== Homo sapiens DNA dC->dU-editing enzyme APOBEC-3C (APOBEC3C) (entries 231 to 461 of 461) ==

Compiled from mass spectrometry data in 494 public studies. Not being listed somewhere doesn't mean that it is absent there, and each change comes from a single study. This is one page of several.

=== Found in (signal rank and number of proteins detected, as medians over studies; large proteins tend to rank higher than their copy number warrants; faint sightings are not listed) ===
KGN cells [no. 3000 of 4600 (2 studies, 2700 to 3300)]
PSN1 cells [no. 4200 of 8900 (1 study)]
skin-derived mast cells [no. 2800 of 4100 (1 study)]
BLM cells [no. 3900 of 7700 (1 study)]
H4 cells [no. 3200 of 5100 (1 study)]
embryoid bodies [no. 4300 of 9500 (1 study)]
HFFF-TERT fibroblasts [no. 3400 of 5700 (1 study)]
KG-1 cells [no. 3500 of 6000 (1 study)]
bone marrow mesenchymal stem cells [no. 3300 of 5500 (2 studies, 2200 to 4500)]
SET-2 cells [no. 3500 of 5900 (1 study)]
QBI-293 cells [no. 3800 of 7000 (1 study)]
HepG2 cells [no. 3900 of 7500 (8 studies, middle half 3800 to 4300)]
SW1990 cells [no. 3800 of 7000 (1 study)]
colon mucosa [no. 3200 of 4900 (1 study)]
OVCAR-3 cells [no. 3900 of 7300 (1 study)]
Calu-3 cells (Homo sapiens with Severe acute respiratory syndrome coronavirus 2) [no. 3900 of 7400 (3 studies, 1900 to 5200)]
ME-1 cells [no. 3500 of 5800 (1 study)]
lung adenocarcinoma cells [no. 3900 of 7100 (2 studies, 3800 to 4000)]
left ventricle [no. 3800 of 6700 (2 studies, 3400 to 4200)]
fibroblasts [no. 3500 of 5700 (4 studies, 2200 to 4400)]
WM239A cells [no. 3900 of 7200 (1 study)]
A375 cells [no. 4200 of 8000 (5 studies, 3600 to 5300)]
MDA-MB-231 cells [no. 3800 of 6500 (10 studies, middle half 2400 to 5000)]
HBEC3-KT cells [no. 3200 of 4600 (1 study)]
iPSC-derived microglia [no. 3800 of 6500 (1 study)]
Hs 578T cells [no. 3600 of 5800 (1 study)]
lentoid bodies [no. 4400 of 8700 (1 study)]
Panc 10.05 cells [no. 3500 of 5500 (1 study)]
MCF10A cells [no. 3900 of 6800 (6 studies, 1200 to 4900)]
enteroids [no. 3800 of 6300 (1 study)]
head and neck squamous cell carcinoma tumor [no. 4600 of 9200 (1 study)]
pancreatic tumor [no. 4400 of 8200 (2 studies, 4000 to 4800)]
LS180 cells [no. 5100 of 11000 (1 study)]
ovarian tumor [no. 4300 of 7700 (2 studies, 3700 to 4900)]
H441 cells [no. 4400 of 7700 (2 studies, 4300 to 4400)]
PL-21 cells [no. 3800 of 5700 (1 study)]
HUVEC [no. 4600 of 8500 (3 studies, 3000 to 5700)]
OCI-AML2 cells [no. 3900 of 6100 (1 study)]
osteoblasts [no. 4200 of 7100 (1 study)]
liver metastasis [no. 4200 of 7000 (1 study)]
HFFF-TERT fibroblasts (Homo sapiens with Vaccinia virus) [no. 3900 of 5800 (1 study)]
SK-N-BE(2) cells [no. 4400 of 7600 (1 study)]
NCI-H292 cells [no. 3900 of 6000 (1 study)]
cardiac organoids [no. 4200 of 6600 (1 study)]
giant cell tumor of bone cells [no. 4300 of 7000 (1 study)]
A549-ACE2 cells [no. 3900 of 5700 (1 study)]
mesangial cells [no. 4300 of 6800 (1 study)]
adrenal gland [no. 4100 of 6300 (1 study)]
SK-MEL-28 cells [no. 5400 of 11000 (1 study)]
A549-ACE2 cells (Homo sapiens with Severe acute respiratory syndrome-related coronavirus) [no. 4000 of 5700 (1 study)]
A549-ACE2 cells (Homo sapiens with Severe acute respiratory syndrome coronavirus 2) [no. 4000 of 5700 (1 study)]
BT-20 cells [no. 4700 of 8100 (1 study)]
endothelial colony forming cells [no. 4800 of 8300 (1 study)]
SaOS-2 cells [no. 4400 of 7000 (1 study)]
jejunal enterocytes [no. 4200 of 6200 (1 study)]
AsPC-1 cells [no. 4400 of 6700 (1 study)]
bone marrow mesenchymal stromal cells [no. 4100 of 5800 (1 study)]
CD34+ hematopoietic stem/progenitor cells [no. 4500 of 7000 (1 study)]
HaCaT cells [no. 4900 of 8400 (3 studies, 2600 to 5200)]
NB4 cells [no. 4100 of 6000 (1 study)]
SK-MEL-2 cells [no. 4300 of 6600 (1 study)]
intestinal organoid monolayers (Homo sapiens with microbial community) [no. 4300 of 6300 (1 study)]
PEO1 cells [no. 4300 of 6300 (1 study)]
brain endothelial cells [no. 5100 of 8500 (1 study)]
GSC456 glioblastoma stem cells [no. 4600 of 7000 (1 study)]
PANC-1 cells [no. 4800 of 7200 (2 studies, 4300 to 5300)]
1BR3-hTERT cells [no. 4900 of 7400 (1 study)]
MEL202 R625G-DEG cells [no. 5000 of 7900 (1 study)]
293T cells [no. 5000 of 7600 (1 study)]
blood outgrowth endothelial cells [no. 5200 of 8300 (1 study)]
293T cells (Homo sapiens with Severe acute respiratory syndrome coronavirus 2) [no. 5000 of 7600 (1 study)]
colorectal tumor [no. 5800 of 10000 (1 study)]
LS1034 cells [no. 5100 of 7900 (1 study)]
A-498 cells [no. 5100 of 7400 (1 study)]
T-ALL cells [no. 5200 of 7500 (1 study)]
1321N1 cells [no. 7100 of 11000 (1 study)]
MDA-MB-468 cells [no. 7500 of 11000 (1 study)]
Merkel cell carcinoma xenograft tumor (Homo sapiens with Mus musculus) [no. 7500 of 11000 (1 study)]

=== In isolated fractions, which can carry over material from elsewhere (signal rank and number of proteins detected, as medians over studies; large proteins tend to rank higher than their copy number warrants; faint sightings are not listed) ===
IMR-90 cells, insoluble fraction [no. 330 of 7300 (1 study)]
U2OS cells, chromatin [no. 730 of 4100 (2 studies, 400 to 1100)]
HEK293F cells, nucleus [no. 950 of 5100 (1 study)]
HEK293 cells, Sarkosyl-soluble fraction [no. 810 of 3300 (1 study)]
KBM-7 cells, chromatin [no. 840 of 3200 (1 study)]

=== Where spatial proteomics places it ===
nucleus [U2OS cells, NCI-H1975 cells, NCI-H2009 cells, NCI-H727 cells, Flp-In 293 cells, CFBE41o- cells]
high-density nucleosol, including ribosome [HCC827 cells, NCI-H322 cells, U251 cells]

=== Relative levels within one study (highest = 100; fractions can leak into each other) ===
skin cancer cell lines 100, pleura cancer cell lines 88, soft tissue cancer cell lines 86, urinary tract cancer cells 67, down to prostate cancer cell lines 11
SUM149PT cells 100, BT-20 cells 100, MDA-MB-157 cells 97, HCC38 cells 97, down to T47D cells 20
EBV B lymphoblastoid cells cell surface 100, KOPN-8 cells cell surface 65, REH cells cell surface 51, BEL-1 cells cell surface 36, down to SUP-B15 cells cell surface 13
SD-1 cells 100, UT-7 cells 48, MV4-11 cells 42, OCI-AML3 cells 38, down to NB4 cells 14
SK-MEL-1 cells 100, SH-4 cells 67, G-361 cells 58, SK-MEL-3 cells 43, down to A375 cells 21
KOPN-8 cells 100, TALL-104 cells 63, MOLT-16 cells 57, NALM-6 cells 56, down to Jurkat cells 13
iPSC-derived endothelial cells 100, induced pluripotent stem cells 40, HUVEC 18
CAL-33 cells 100, HEK293T cells 45, SK-N-AS cells 28, Jurkat cells 17
U2OS cells 100, HCT116 cells 66, HEK293T cells 36, RPE1 cells 16
HLF cells 100, HuH-6 cells 70, HLE cells 34, PLC/PRF/5 cells 30, down to SNU-387 cells 8
K562 cells 100, A431 cells 75, SK-MEL-147 cells 59, SK-MEL-2 cells 59, down to BLM cells 12
MM.1S cells extracellular vesicles 100, U266 cells extracellular vesicles 45, H929 cells extracellular vesicles 10
HPAC cells 100, MIA PaCa-2 cells 64, Panc 10.05 cells 26, SW1990 cells 26, down to PANC-1 cells 15
HLF cells 100, Huh-6 cells 70, HLE cells 34, PLC/PRF/5 cells 30, down to SNU-387 cells 8
fractions of neural stem cells: nucleus 100, whole 30, cytosol 27
MOLM-16 cells 100, K562 cells 60, NOMO-1 cells 25

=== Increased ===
6 Gy irradiation (48 h) vs untreated, in PBRM1 knockout cells [human 1BR3-hTERT immortalized fibroblasts]: 2.2× (n=2)
riboflavin-deficient vs 1 µM riboflavin medium, 144 h [human A375 melanoma cells]: 2× (n=5)
BRAF-inhibitor-resistant A375R vs parental A375, both DMSO-treated [BRAF-inhibitor-resistant human A375R melanoma cells selected with PLX4032 vs human A375 melanoma cells]: 2.9× (n=4)
actinomycin D + nutlin-3a vs untreated [human A549 lung carcinoma cells (lysate)]: 20× (n=3)
bleomycin (60 ug/mL, 72 h) vs DMSO control [human A549 lung adenocarcinoma cells]: 2.2× (n=5)
cisplatin vs dimethylformamide vehicle [human A549 lung carcinoma cells]: 1.9× (n=5)
interferon gamma vs untreated [cultured human brain endothelial cells]: 1.6× (n=3)
3D culture vs 2D culture [human C3A hepatocellular carcinoma cells]: 2.6× (n=3)
doxycycline-induced EWSR1-FLI1 knockdown vs untreated [human EW-1 Ewing sarcoma cells with doxycycline-inducible EWSR1-FLI1 shRNA]: 1.5× (n=3)
neoplastic parenchyma vs histologically healthy acinar parenchyma [microdissected parenchymal regions of pancreas from pancreatic ductal adenocarcinoma patients]: 6.2× (n=9)
YRDC knockdown vs control knockdown, both in high threonine medium [human GSC456 glioblastoma stem cells]: 1.6× (n=4)
gefitinib-resistant HCC827/GR vs parental HCC827 [human HCC827 lung adenocarcinoma cells]: 1.9× (n=3)
TGFB1 (10 ng/mL, 48 h) vs untreated [human HCCLM3 hepatocellular carcinoma cells]: 1.5× (n=3)
MG132 vs DMSO in cysteine-free medium [human HEK293T cells]: 2.1× (n=4)
day 11 vs day 7 of culture [human hematopoietic stem cells cultured ex vivo]: 5.8× (n=4)
simvastatin (25 µM, 48 h) vs vehicle control [human HepG2 cells]: 2.1× (n=3, technical repeats)
miR-940 overexpression vs control pre-miR transfection [human HT-1080 fibrosarcoma cells]: 1.7× (n=4)
ionizing radiation-induced senescence vs proliferating cells [human hTERT RPE-1 retinal pigment epithelial cells]: 2.4× (n=4)
10 µM DUBTAC A1 (48 h) vs DMSO [human Huh7 cells]: 2× (n=3)
iPSC-derived endothelial cells (day 21) vs undifferentiated iPSCs [human iPSC-derived endothelial cells vs human induced pluripotent stem cells]: 2.5× (n=3)
day 17 of differentiation vs day 0 [human induced pluripotent stem cells differentiated into keratinocytes in culture]: 5.9× (n=5)
day 4 of differentiation vs day 0 iPSCs [human Ff-I01 iPSCs differentiated into hepatocyte-like cells in 2D culture]: 2.7× (n=2)
squamous cell carcinoma vs adenocarcinoma [early-stage non-small cell lung cancer tumours]: 1.3× (n=32)
talazoparib (50 nM, 48 h) vs DMSO [human MEL202 uveal melanoma cells with SF3B1 R625G mutation]: 1.3× (n=3)
doxycycline-induced EWSR1-FLI1 knockdown vs untreated [human MHH-ES-1 Ewing sarcoma cells with doxycycline-inducible EWSR1-FLI1 shRNA]: 3.3× (n=3)
radioresistant OE33R vs parental radiosensitive OE33P [human OE33 oesophageal adenocarcinoma cells]: 1.6× (n=4)
500 nM brequinar (24 h) vs DMSO [human PaTu-8902 pancreatic cancer cells]: 1.4× (n=3)
5 uM brequinar (24 h) vs DMSO [human PaTu-8902 pancreatic cancer cells]: 1.5× (n=3)
PC3 prostate cancer cells vs benign RWPE-1 cells, both in MEM [human PC3 prostate cancer cells vs human RWPE-1 benign prostate epithelial cells]: 27× (n=3)
doxycycline-induced EWSR1-FLI1 knockdown vs untreated [human RH-1 Ewing sarcoma cells with doxycycline-inducible EWSR1-FLI1 shRNA]: 1.5× (n=3)
Semliki Forest virus infection vs mock [human THP-1 cells]: 1.5× (n=4)
MVA infection (12 h) vs mock-infected (12 h) [PMA-differentiated human THP-1 macrophages]: 1.7× (n=2)
MVA infection with cytosine arabinoside (12 h) vs mock-infected (12 h) [PMA-differentiated human THP-1 macrophages]: 1.8× (n=2)
lytic reactivation vs latent, both UV-crosslinked [XRNAX interphase extracts from KSHV-infected human TREx-BCBL1-RTA cells]: 17× (n=2)
Nutlin-3a (24 h) vs DMSO, in parental cells [human U2OS osteosarcoma cells]: 2.3× (n=10)
Nutlin-3a (24 h) vs DMSO, in RFX7 knock-out cells [human U2OS osteosarcoma cells]: 2.1× (n=10)
39 °C vs 37 °C in non-silencing control cells [human U-2 OS osteosarcoma cells]: 1.6× (n=4)

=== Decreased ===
22Rv1 prostate cancer cells vs benign RWPE-1 cells, both in MEM [human 22Rv1 prostate cancer cells vs human RWPE-1 benign prostate epithelial cells]: quantified only in RWPE-1 MEM (n=3)
CR-1-31-B (10 nM, 36 h) vs DMSO [human A375 melanoma cells]: 2.5× (n=4)
CR-1-31-B (10 nM, 36 h) vs DMSO [BRAF-inhibitor-resistant human A375R melanoma cells selected with PLX4032]: 2.8× (n=4)
HIV-1 and SARS-CoV-2 co-infection vs mock [primary human brain astrocytes cultured from healthy cortical tissue]: 1.3× (n=3)
RS-35d (20 µM, 24 h) vs DMSO vehicle [human BxPC-3 pancreatic ductal adenocarcinoma cells]: 4.8× (n=3)
ancestral SARS-CoV-2 (7 days) vs UV-inactivated ancestral virus [human Calu-3 lung adenocarcinoma cells]: 1.4× (n=3)
TWS119 (7 µmol/L) vs DMSO [chronically stimulated human primary CD8+ T cells expanded in culture]: 1.7× (n=3)
24 h after BCR stimulation vs before stimulation [primary chronic lymphocytic leukemia B cells from peripheral blood of patients, cultured ex vivo]: 1.5× (n=6)
48 h after BCR stimulation vs before stimulation [primary chronic lymphocytic leukemia B cells from peripheral blood of patients, cultured ex vivo]: 1.8× (n=6)
96 h after BCR stimulation vs before stimulation [primary chronic lymphocytic leukemia B cells from peripheral blood of patients, cultured ex vivo]: 1.9× (n=6)
1% O2 vs 20% O2 for 7 days [primary human coronary artery endothelial cells cultured for 7 days]: 1.7× (n=5)
embryoid body differentiation vs undifferentiated stem cells [embryoid bodies differentiated from human H9 embryonic stem cells vs human H9 embryonic stem cells]: 1.4× (n=3)
BRG1 knockout after 8 months vs early time point [human HCT116 colorectal cancer cells]: 1.3× (n=2)
20 µM berberine vs DMSO control [human HCT116 colon cancer cells]: 2.2× (n=3, technical repeats)
CSC-enriched spheroids in serum-free 3D culture vs adherent parental cells in serum-containing medium [human HCT116 colorectal cancer cells]: 2.1× (n=3)
CC-885 (1 µM, 24 h) vs DMSO [human HEK293 cells]: 1.3× (n=3)
TSPAN2 overexpression vs CD63 overexpression [extracellular vesicles from human HEK-293T cells]: 1.5× (n=3)
HCMV infection (72 h) vs mock, in wild-type cells [human HFF-1 foreskin fibroblasts]: 1.6× (n=4)
HCMV infection (72 h) vs mock, in ZAP knockout cells [human HFF-1 foreskin fibroblasts]: 1.9× (n=4)
venetoclax-azacitidine resistant subline vs parental [human HL-60 acute myeloid leukemia cells]: 1.7× (n=4)
narciclasine (24 h) vs DMSO [human HMC3 microglial cells]: 1.6× (n=3)
Torin2 (24 h) vs DMSO [human HMC3 microglial cells]: 1.7× (n=3)
day 7 vs day 0 of differentiation [human imBMEP-A immortalized bone marrow erythroid progenitor cells]: 8.8× (n=8)
day 1 vs day 0 of neuronal differentiation [H9 human embryonic stem cells differentiating into induced neurons by NGN2 induction]: 1.6× (n=2)
day 2 vs day 0 of neuronal differentiation [H9 human embryonic stem cells differentiating into induced neurons by NGN2 induction]: 2.7× (n=2)
day 4 vs day 0 of neuronal differentiation [H9 human embryonic stem cells differentiating into induced neurons by NGN2 induction]: 2.6× (n=2)
day 6 vs day 0 of neuronal differentiation [H9 human embryonic stem cells differentiating into induced neurons by NGN2 induction]: 4.8× (n=2); this study has 3 more such comparisons
day 7 of neuronal induction vs undifferentiated iPSCs [human iPSC-derived cells carrying doxycycline-inducible NGN2, cultured feeder-free]: quantified only in iPSC (n=3)
day 14 of neuronal induction vs undifferentiated iPSCs [human iPSC-derived cells carrying doxycycline-inducible NGN2, cultured feeder-free]: quantified only in iPSC (n=3)
iPSC 201B7 vs parental dermal fibroblasts [human induced pluripotent stem cells 201B7 vs human dermal fibroblasts HDF1388 in culture]: 3.8× (n=3)
passage 0 vs day 17 of differentiation [human induced pluripotent stem cells differentiated into keratinocytes in culture]: 1.9× (n=5)
day 3 of neuronal differentiation vs undifferentiated iPSCs [human KOLF2.1J iPSCs differentiated into neurons in culture]: 3.4× (n=5)
day 7 of neuronal differentiation vs undifferentiated iPSCs [human KOLF2.1J iPSCs differentiated into neurons in culture]: quantified only in day 0 (n=5)
day 10 of neuronal differentiation vs undifferentiated iPSCs [human KOLF2.1J iPSCs differentiated into neurons in culture]: quantified only in day 0 (n=5)
day 14 of neuronal differentiation vs undifferentiated iPSCs [human KOLF2.1J iPSCs differentiated into neurons in culture]: quantified only in day 0 (n=5); this study has 2 more such comparisons
day 11 of differentiation vs day 0 iPSCs [human Ff-I01 iPSCs differentiated into hepatocyte-like cells in 2D culture]: 2.4× (n=3)
day 13 of differentiation vs day 0 iPSCs [human Ff-I01 iPSCs differentiated into hepatocyte-like cells in 2D culture]: 4.7× (n=3)
day 17 of differentiation vs day 0 iPSCs [human Ff-I01 iPSCs differentiated into hepatocyte-like cells in 2D culture]: 3.9× (n=2)
day 21 of differentiation vs day 0 iPSCs [human Ff-I01 iPSCs differentiated into hepatocyte-like cells in 2D culture]: 2.1× (n=3)
apical-out suspension culture vs Matrigel culture, both in differentiation medium for 6 days [human jejunal enteroids derived from adult stem cells]: 2.8× (n=4)
CTL019 CAR-T cells (3 days) vs no CAR-T cells, non-targeting control [human JeKo-1 mantle cell lymphoma cells with CRISPR activation]: 1.6× (n=3)
PMA vs untreated, in SNORD98-inactivated cells [human K562 cells with SNORD98 gene inactivated]: 1.5× (n=4)
hepatocellular carcinoma vs intrahepatic cholangiocarcinoma on normal liver [fresh-frozen tumour tissue from patients with liver or bile duct cancers]: 5.4× (n=6)
LNCaP prostate cancer cells vs benign RWPE-1 cells, both in MEM [human LNCaP prostate cancer cells vs human RWPE-1 benign prostate epithelial cells]: 2× (n=3)
TGF-β1 (10 days) vs untreated [human MCF10A cells]: 1.4× (n=2)
palbociclib (7 days) vs DMSO, serum-free medium for the last 24 h [human MDA-MB-231 breast cancer cells]: 1.4× (n=3)
Melbourne Medium vs conventional DMEM, both in 2D culture [human MDA-MB-231 breast cancer cells]: 1.6× (n=4)
TR-57 (150 nM, 48 h) vs DMSO vehicle [human MDA-MB-231 triple-negative breast cancer cells]: 2.7× (n=11)
PMA vs untreated [human MO3.13 oligodendroglial cell line]: 1.5× (n=3)
100 nM crenolanib vs DMSO control [extracellular vesicles secreted by human MOLM-14 acute myeloid leukemia cells]: 1.4× (n=3)
10 nM crenolanib plus 50 nM HPI-1 vs DMSO control [extracellular vesicles secreted by human MOLM-14 acute myeloid leukemia cells]: 1.4× (n=3)
IGF1 supplementation vs none, day 5 of differentiation [primary human myotubes differentiated in culture from skeletal muscle myoblasts in serum-free medium]: 1.5× (n=4)
day 10 vs day 1 of differentiation, without IGF1 [primary human myotubes differentiated in culture from skeletal muscle myoblasts in serum-free medium]: 3.3× (n=4)
day 10 vs day 1 of differentiation, with IGF1 [primary human myotubes differentiated in culture from skeletal muscle myoblasts in serum-free medium]: 2.8× (n=4)
compound T (48 h) vs DMSO [human PC3 cells]: 1.5× (n=3)
day 18 vs day 0 of neuronal induction, 2D culture [human ReNcell neural stem cells differentiated into neurons]: 1.3× (n=2)
10 µM TBBPA vs DMSO (8 days) [in vitro differentiated human SGBS adipocytes]: 1.6× (n=4)
10 µM TBBPS vs DMSO (8 days) [in vitro differentiated human SGBS adipocytes]: 1.7× (n=4)
10 µM TCBPA vs DMSO (8 days) [in vitro differentiated human SGBS adipocytes]: 1.6× (n=4)
10 µM TCBPS vs DMSO (8 days) [in vitro differentiated human SGBS adipocytes]: 1.5× (n=4)
MZ1-resistant vs parental [human SUM159 breast cancer cells]: 4.6× (n=4)
2% DMSO vs N2B27 medium without DMSO [human naive pluripotent stem cells differentiated in 2D culture toward trophectoderm]: 1.8×
U266 EVs vs MM.1s EVs [extracellular vesicles from human U266 multiple myeloma cells vs extracellular vesicles from human MM.1s multiple myeloma cells]: 2.2× (n=3)
TBXT-inhibiting DARPin D4 vs control DARPin E3_5, both with non-targeting sgRNA [human UM-Chor1 chordoma cells expressing Cas9]: 1.7× (n=3)
TBXT-inhibiting DARPin D4 vs control DARPin E3_5, both with IGFBP3 knockout [human UM-Chor1 chordoma cells expressing Cas9]: 1.8× (n=3)

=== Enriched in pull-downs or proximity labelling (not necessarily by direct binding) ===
TCL1A antibody pull-down vs IgG isotype control [immunoprecipitates from human chronic lymphocytic leukemia cells vs immunoprecipitates from human B-cell lysates]: 3.3× (n=3)
mutant GFP-ELOF1 pull-down vs GFP alone, untreated [GFP pull-downs from chromatin-enriched fractions of human cells]: 2.3× (n=4)
SpCas9-Flag pull-down vs negative control pull-down [anti-FLAG pull-downs from human DU145 cells]: 2.6× (n=3)
RPN11-biotin pull-down vs untagged wild-type control, not crosslinked [streptavidin pull-downs from human HCT116 cells]: 2× (n=2)
TurboID-CD48 signal peptide labeling vs TurboID-CD59 signal peptide labeling [biotin-labeled proteins captured on StrepTactin from PIGS-HRD1-CD55 triple-knockout human HEK293 cells stably expressing TurboID fused to a GPI-attachment signal peptide]: 2.9× (n=2, technical repeats)
GFP-NRBP1 pull-down vs wild-type cells (no GFP), both treated with 0.5 M sorbitol for 30 min [anti-GFP pull-downs from human HEK293 cells]: 2.2× (n=5, technical repeats)
FLAG-TTC30B pull-down vs untagged Cas9 control pull-down [anti-FLAG pull-downs from human HEK293T cells]: 2.3× (n=6)
FLAG-TTC30B pull-down vs untagged control [anti-FLAG pull-downs from human HEK293T cells, serum starved for 16 h]: 2.2× (n=6)
nucleosome pull-down vs empty beads [streptavidin-bead pull-downs from human HEK293T cell lysate]: 42× (n=3)
chromatosome (unmodified H1.2) pull-down vs empty beads [streptavidin-bead pull-downs from human HEK293T cell lysate]: 37× (n=3)
BirA-TRIM2 wild type vs BirA alone, both with proteasome inhibitor [streptavidin pull-downs of biotinylated AviTag-ubiquitin from human HEK293T cells co-expressing HA-BirA fusions]: 2.1× (n=4)
VPS72 antibody IP vs GFP antibody IP [native mononucleosome chromatin immunoprecipitates from human HEK293T cells]: quantified only in VPS72 IP (n=2)
Flag-YTHDC1 pull-down vs empty vector pull-down [anti-FLAG pull-downs from human HEK293T cells]: 5× (n=3)
single-stranded DNA oligomer 033 pull-down vs beads only [lysates of interferon-treated, differentiated HBV-replicating HepG2H1.3 cells, pulled down with streptavidin beads]: quantified only in ssDNA 033 (n=4)
single-stranded DNA oligomer 034 pull-down vs beads only [lysates of interferon-treated, differentiated HBV-replicating HepG2H1.3 cells, pulled down with streptavidin beads]: quantified only in ssDNA 034 (n=4)
single-stranded DNA oligomer 035 pull-down vs beads only [lysates of interferon-treated, differentiated HBV-replicating HepG2H1.3 cells, pulled down with streptavidin beads]: quantified only in ssDNA 035 (n=4)
double-stranded DNA oligomer 033 pull-down vs beads only [lysates of interferon-treated, differentiated HBV-replicating HepG2H1.3 cells, pulled down with streptavidin beads]: quantified only in dsDNA 033 (n=4)
STAT1-TurboID vs TurboID-GFP, no IFN-α2 [streptavidin pull-downs of biotinylated proteins from human MRC-5/hTERT lung fibroblasts expressing TurboID fusions]: 5.4× (n=3)
UVC-irradiated EdU-labelled vs UVC-irradiated unlabelled [anti-EdU/streptavidin pull-downs of repaired chromatin from hTert-immortalised human skin fibroblasts]: 2.3× (n=3)
5' cap0 ssRNA vs 5' hydroxyl ssRNA [nucleic acid affinity pull-downs from lysates of human THP-1 cells]: quantified only in ssRNA-CAP0 (n=3)

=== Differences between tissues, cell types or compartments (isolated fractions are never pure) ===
embryonal carcinoma cells vs foreskin fibroblasts [Homo sapiens]: 2.6× lower (n=3)
nucleus vs cytosol, resting cells [Homo sapiens CD4+ T cells]: 1.7× higher (n=3)
nuclear vs cytoplasmic fraction, mock-infected [Homo sapiens foreskin fibroblasts]: 4.1× higher (n=3)
nuclear fraction vs cytoplasmic fraction [Homo sapiens HEK293F cells]: 5.3× higher (n=4)
hepatic stellate cells vs hepatocytes [Homo sapiens]: quantified only in Stellate cells (n=3)
nucleus vs whole cell input [human neural stem cells]: 3.3× higher (n=4)
nucleus vs cytosol [human neural stem cells]: 3.7× higher (n=4)
RS4;11 B-ALL cells vs EBV B lymphoblastoid cells [Homo sapiens cell surface]: 4.2× lower (n=3)